FGFR2, Fibroblast growth factor receptor 2 in Homo sapiens [P21802]

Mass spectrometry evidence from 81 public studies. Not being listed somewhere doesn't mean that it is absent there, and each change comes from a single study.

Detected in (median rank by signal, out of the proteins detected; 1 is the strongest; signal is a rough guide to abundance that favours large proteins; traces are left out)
- cerebrospinal fluid [#390 of 900 (20 studies, middle half 340 to 490)]
- BE(2)-C cells [#1200 of 7400 (1 study)]
- iPSC-derived neural stem cells (Homo sapiens with Dengue virus) [#540 of 1500 (1 study)]
- urine [#590 of 1700 (8 studies, middle half 460 to 890)]
- iPSC-derived neural stem cells [#670 of 1500 (1 study)]
- D283 Med cells [#1900 of 9600 (1 study)]
- LM2 cells [#1700 of 7400 (1 study)]
- testis [#1000 of 2000 (1 study)]
- MFM223 and MDA-MB-231 cells [#2200 of 6900 (1 study)]
- A2780 cells [#2300 of 7300 (1 study)]
- anterior lens capsule [#2800 of 5500 (1 study)]
- gastric cancer cell lines [#3400 of 7500 (1 study)]
- mammary xenograft tumor (Homo sapiens with Mus musculus) [#3600 of 8100 (1 study)]
- neural progenitor cells [#3500 of 7500 (2 studies, 2400 to 4700)]
- trophectoderm-like cells [#3800 of 8600 (1 study)]
- HAP1 cells [#3900 of 7100 (3 studies, 3100 to 4700)]
- induced pluripotent stem cells [#4400 of 8800 (4 studies, 1600 to 6600)]
- iPSC-derived cardiomyocytes [#4400 of 8500 (2 studies, 1600 to 7200)]
- white matter [#4000 of 6900 (1 study)]
- placenta barrier model [#4100 of 7200 (1 study)]
- proximal tubular epithelial cells [#3900 of 6400 (1 study)]
- HEK293 cells [#4800 of 8500 (2 studies, 3500 to 6000)]
- articular chondrocytes [#4500 of 7200 (1 study)]
- embryoid bodies [#5100 of 9500 (1 study)]
- HEK293T cells [#4600 of 7200 (3 studies, 1400 to 5600)]
- prefrontal cortex [#5000 of 8500 (1 study)]
- BT-549 cells [#4800 of 7500 (1 study)]
- HT-29 cells [#5700 of 9400 (2 studies, 4600 to 6700)]
- Caco-2 cells [#5200 of 7400 (1 study)]

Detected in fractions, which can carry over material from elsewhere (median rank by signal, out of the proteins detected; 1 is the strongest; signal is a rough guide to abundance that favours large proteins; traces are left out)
- T128 cells, cell surface [#160 of 2800 (1 study)]
- HaCaT cells, cell surface [#140 of 1100 (1 study)]
- kidney organoids, extracellular matrix [#570 of 3500 (1 study)]
- nasal epithelial cells, mucus [#730 of 4000 (1 study)]
- kidney organoids, cellular fraction [#800 of 4100 (1 study)]
- bronchial epithelial cells, mucus [#800 of 4000 (1 study)]
- HEK293T cells, microsomes [#1900 of 6400 (1 study)]

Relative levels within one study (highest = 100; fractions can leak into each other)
- esophagus cancer cell lines 100, upper aerodigestive tract cancer cell lines 71, stomach cancer cell lines 61, bone cancer cell lines 51, down to haematopoietic and lymphoid cancer cell lines 23
- HCC1569 cells 100, BT-549 cells 76, SK-BR-3 cells 71, HCC1187 cells 56, down to LCC2 cells 38
- BT-549 cells 100, HCC2157 cells 66, HCC1937 cells 66, HCC1599 cells 62, down to SUM185PE cells 50
- fractions of HEK293T cells: whole 100, microsomes 74, REEP5-positive ER membrane vesicles 45
- fractions of HEK293T cells: whole 100, microsomes 81, SEC61b-positive ER membrane vesicles 29

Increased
- high-abundance-protein-depleted serum from adult humans | COVID-19 patients vs healthy controls | 1.3× (n=7)
- embryoid bodies differentiated from human HS980 embryonic stem cells vs human HS980 embryonic stem cells | embryoid body differentiation vs undifferentiated stem cells | 1.9× (n=3)
- human induced pluripotent stem cells differentiated into keratinocytes in culture | passage 0 vs day 17 of differentiation | 2.9× (n=5)
- human Ff-I01 iPSCs differentiated into hepatocyte-like cells in 2D culture | day 9 of differentiation vs day 0 iPSCs | 1.9× (n=3)
- human Ff-I01 iPSCs differentiated into hepatocyte-like cells in 2D culture | day 11 of differentiation vs day 0 iPSCs | 1.9× (n=3)
- human Ff-I01 iPSCs differentiated into hepatocyte-like cells in 2D culture | day 13 of differentiation vs day 0 iPSCs | 1.7× (n=3)
- human ReNcell neural stem cells differentiated into neurons | day 3 vs day 0 of neuronal induction, 2D culture | 3.3× (n=2)
- human ReNcell neural stem cells differentiated into neurons | day 8 vs day 0 of neuronal induction, 2D culture | 2.6× (n=2)
- human ReNcell neural stem cells differentiated into neurons | day 18 vs day 0 of neuronal induction, 2D culture | 1.7× (n=2)
- human ReNcell neural stem cells differentiated into neurons | day 3 vs day 0 of neuronal induction, 3D culture | 3.1× (n=2); this study has 2 more such comparisons

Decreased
- human stem cell-derived lung alveolar type II epithelial cells | nsp15 H235A EndoU mutant vs wild-type SARS-CoV-2 (72 h) | 1.9× (n=3)
- cerebrospinal fluid from human patients | subarachnoid hemorrhage vs control | 1.8× (n=4)
- formalin-fixed paraffin-embedded tissue from colorectal cancer patients | primary colorectal cancer tumour vs normal colon tissue | 1.9× (n=16)
- 10-week cortical organoids differentiated from human induced pluripotent stem cells vs human induced pluripotent stem cells (UCLiOO017-A-1 line) | cortical organoids (IDMA medium) vs undifferentiated iPSCs | quantified only in iPSC (n=3)
- human HEK293 wild-type cells | hypoxia (1% O2, 1 week) vs normoxia (21% O2) | quantified only in Normoxia (n=3)
- human HEK cells with inducible His-tagged SPG7 | doxycycline-induced SPG7 E409Q vs uninduced (DMSO) | 1.5× (n=5)
- human HEK293T cells | DMAC1 knockout vs wild type | 2× (n=3)
- human HEK293T cells | NDUFAF1 knockout vs wild type | 1.6× (n=3)
- human HEK293T cells | NDUFAF4 knockout vs wild type | 1.6× (n=3)
- human induced pluripotent stem cells differentiated into keratinocytes in culture | day 17 of differentiation vs day 0 | 1.6× (n=5)
- human KOLF2.1J iPSCs differentiated into neurons in culture | day 7 of neuronal differentiation vs undifferentiated iPSCs | 8.4× (n=5)
- human KOLF2.1J iPSCs differentiated into neurons in culture | day 10 of neuronal differentiation vs undifferentiated iPSCs | 8.8× (n=5)
- human KOLF2.1J iPSCs differentiated into neurons in culture | day 14 of neuronal differentiation vs undifferentiated iPSCs | 10× (n=5)
- human KOLF2.1J iPSCs differentiated into neurons in culture | day 21 of neuronal differentiation vs undifferentiated iPSCs | 7.2× (n=5)
- human KOLF2.1J iPSCs differentiated into neurons in culture | day 28 of neuronal differentiation vs undifferentiated iPSCs | quantified only in day 0 (n=5)
- human Ff-I01 iPSCs differentiated into hepatocyte-like cells in 2D culture | day 4 of differentiation vs day 0 iPSCs | 1.5× (n=2)
- human Ff-I01 iPSCs differentiated into hepatocyte-like cells in 2D culture | day 21 of differentiation vs day 0 iPSCs | 2.1× (n=3)
- human KASUMI-2 acute lymphoblastic leukemia cells | triciribine (24 h) vs DMSO (24 h) | 1.3× (n=4)
- urine of adult people | CKD stage 5 vs healthy controls | 2.9× (n=6)

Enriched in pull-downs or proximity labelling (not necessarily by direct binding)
- cell surface of human 293T cells | biotinylated glycoproteins vs non-biotinylated background, parental cells | 36× (n=4)
- cell surface of human 293T cells | biotinylated glycoproteins vs non-biotinylated background, TECPR2 mutant cells | 62× (n=4)

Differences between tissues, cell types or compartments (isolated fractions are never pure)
- Homo sapiens cerebrospinal fluid | extracellular vesicles vs input CSF | 6.4× lower (n=2, technical repeats)
- human HEK293T cells expressing cleavable epitope-tagged REEP5 | microsomes vs cell lysate | 1.4× lower (n=3)